Pseudomonas aeruginosa PA14_52010 – Bac_DnaA domain-containing protein

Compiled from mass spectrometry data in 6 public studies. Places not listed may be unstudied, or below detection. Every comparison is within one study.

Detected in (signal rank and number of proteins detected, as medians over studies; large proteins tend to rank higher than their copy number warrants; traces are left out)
* cultured cells — no. 1800 of 2700 (5 studies, 1100 to 2500)

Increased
* Pseudomonas aeruginosa UCBPP-PA14 cells in MOPS minimal medium; nutrient-replete growth vs 48 h nitrogen starvation: 2.4x (n=4)
* Pseudomonas aeruginosa PA14 liquid cultures; 3 h vs 1 h of growth: 2x (n=4)